**SKN1 (Beta-glucan synthesis-associated protein SKN1), Saccharomyces cerevisiae [P33336]**

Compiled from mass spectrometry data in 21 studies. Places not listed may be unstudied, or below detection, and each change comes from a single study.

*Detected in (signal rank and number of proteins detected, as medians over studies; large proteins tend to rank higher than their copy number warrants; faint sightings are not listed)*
- cultured cells  rank 2200 of 3900 (10 studies, middle half 1400 to 2500)

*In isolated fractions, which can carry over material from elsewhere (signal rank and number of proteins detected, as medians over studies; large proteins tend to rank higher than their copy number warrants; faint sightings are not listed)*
- cultured cells, vacuolar membrane  rank 550 of 2600 (1 study)

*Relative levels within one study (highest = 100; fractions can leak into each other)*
- fractions of cultured cells: ER membranes, Rtn1 immunoisolation 100, carbonate-washed membranes 34, crude membranes 16, whole 9

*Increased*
- Saccharomyces cerevisiae chemostat cultures at dilution rate 0.2 per hour; nitrogen limitation (C/N 50) vs carbon limitation: 1.4× (n=2)

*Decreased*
- chromatin fraction of alpha-factor G1-arrested Saccharomyces cerevisiae cells; Zeocin vs untreated, in wild-type cells: 1.4× (n=3)
- whole-cell extract of alpha-factor G1-arrested Saccharomyces cerevisiae cells; Zeocin vs untreated, in wild-type cells: 1.3× (n=3)
- whole-cell extract of alpha-factor G1-arrested Saccharomyces cerevisiae cells; Zeocin vs untreated, in arp8 deletion cells: 1.4× (n=3)
- Saccharomyces cerevisiae cells; 37 °C for 60 min vs 25 °C, Hsf1-depleted Msn2/4-deleted cells: 3× (n=3)
- Saccharomyces cerevisiae cells; Hsf1 depletion with Msn2/Msn4 deletion vs wild type, at 37 °C for 60 min: 1.9× (n=3)
- Saccharomyces cerevisiae W303-derived yeast cells; pho81 deletion vs wild type, both under phosphate starvation: 1.8× (n=3)
- Saccharomyces cerevisiae W303-derived yeast cells; atg13 pho81 double deletion vs wild type, both under phosphate starvation: 1.8× (n=3)
- Saccharomyces cerevisiae W303-derived yeast cells; atg13 deletion vs wild type, both under nitrogen starvation: 2.8× (n=3)
- Saccharomyces cerevisiae W303-derived yeast cells; atg13 pho81 double deletion vs wild type, both under nitrogen starvation: 3× (n=3)
- haploid Saccharomyces cerevisiae cells grown in SCD medium; glucose starvation in SC medium for 20 h vs exponential growth in glucose medium: 2.3× (n=4)
- mitochondria isolated from Saccharomyces cerevisiae YPH499 cells; 37 °C vs 23 °C in wild type: 2.4× (n=4)

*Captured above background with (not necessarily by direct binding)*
- anti-GFP pull-downs from rapamycin-treated Saccharomyces cerevisiae cells; eGFP-Atg8 pull-down (wild-type Ede1) vs untagged control: quantified only in Atg8 with Ede1 (n=4)

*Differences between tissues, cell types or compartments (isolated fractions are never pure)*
- Saccharomyces cerevisiae cells expressing Elo3 bait grown in SCD complete medium; Elo3-isolated ER membranes vs whole cell lysate: 12× higher (n=3)
- Saccharomyces cerevisiae cells expressing Rtn1 bait grown in SCD complete medium; Rtn1-isolated ER membranes vs whole cell lysate: 13× higher (n=3)

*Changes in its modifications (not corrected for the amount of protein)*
- S173 phosphorylation (P33336): Saccharomyces cerevisiae wild-type cells grown in synthetic dextrose complete medium; nitrogen starvation vs exponential growth, wild type: 1.5× lower (n=6)
- S176 phosphorylation (P33336): Saccharomyces cerevisiae cells grown in synthetic dextrose complete medium; rapamycin for 1 h vs untreated, in npr1 deletion cells: 1.6× lower (n=3)
- S180 phosphorylation (P33336): Saccharomyces cerevisiae wild-type cells grown in synthetic dextrose complete medium; nitrogen starvation vs exponential growth, wild type: 2.2× lower (n=6)
- S196 phosphorylation (P33336): Saccharomyces cerevisiae cells grown in SD medium; heat shock vs exponential growth, both untreated: quantified only in exponential untreated (n=3)
- S200 phosphorylation (P33336): Saccharomyces cerevisiae cells grown in SD medium; heat shock vs exponential growth, both untreated: quantified only in exponential untreated (n=3)
- S200 phosphorylation (P33336): Saccharomyces cerevisiae BY4741 cells; starvation vs exponential growth: 2.7× lower (n=2)
- S35 phosphorylation (P33336): Saccharomyces cerevisiae wild-type cells grown in synthetic dextrose complete medium; nitrogen starvation vs exponential growth, wild type: 1.7× lower (n=6)